Title: TG 20:5_40:3

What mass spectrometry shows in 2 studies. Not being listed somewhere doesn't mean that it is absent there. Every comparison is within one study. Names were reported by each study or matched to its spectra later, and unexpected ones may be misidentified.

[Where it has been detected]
- liver (Mus musculus) — 1 study
- liver tumor (Mus musculus) — 1 study

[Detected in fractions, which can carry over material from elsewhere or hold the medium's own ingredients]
- SH-SY5Y cells, endolysosomes (Homo sapiens) — 1 study

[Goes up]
- tumor vs adjacent liver, high fat diet with diethylnitrosamine [hepatocellular carcinoma tumor tissue of adult male C57BL/6N mice vs liver of adult male C57BL/6N mice]: 3.6x (n=4)